# Trafficking from ER to golgi regulator (TFG) in Chlorocebus sabaeus

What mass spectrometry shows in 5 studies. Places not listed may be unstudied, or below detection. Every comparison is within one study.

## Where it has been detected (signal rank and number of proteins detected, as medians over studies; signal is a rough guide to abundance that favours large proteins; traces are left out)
* Vero E6 cells (Chlorocebus sabaeus with Severe acute respiratory syndrome coronavirus 2): rank 920 of 4300 (4 studies, 660 to 1600)
* Vero E6 cells: rank 1300 of 5100 (2 studies, 730 to 1900)
* COS-7 cells: rank 2500 of 7900 (1 study)